## Caenorhabditis elegans nspg-9 DUF19 domain-containing protein [O17954]

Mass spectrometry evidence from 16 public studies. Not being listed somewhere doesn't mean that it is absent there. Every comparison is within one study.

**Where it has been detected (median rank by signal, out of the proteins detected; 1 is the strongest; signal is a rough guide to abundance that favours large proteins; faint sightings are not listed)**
- adult worm — no. 520 of 2100 (1 study)
- intestine — no. 660 of 2100 (1 study)
- whole body — no. 800 of 1200 (3 studies, 660 to 2000)
- L4 larva — no. 940 of 1700 (1 study)
- whole organism — no. 1600 of 4300 (4 studies, 1000 to 3100)
- whole worm — no. 980 of 1400 (1 study)
- whole animal — no. 2400 of 5000 (3 studies, 1100 to 4100)

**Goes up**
- day 6 vs day 0, wild type [insoluble protein aggregates from Caenorhabditis elegans]: 1.7× (n=3)

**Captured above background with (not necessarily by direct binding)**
- ENDU-2::EGFP pull-down vs control pull-down [anti-GFP immunoprecipitates from Caenorhabditis elegans animals]: quantified only in ENDU-2 IP (n=2)

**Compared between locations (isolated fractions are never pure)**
- gonad vs intestine, single-worm tissue [Caenorhabditis elegans]: 120× lower (n=6)
- gonad vs intestine, tissue pooled from five worms [Caenorhabditis elegans]: quantified only in intestine, 5 worms (n=4)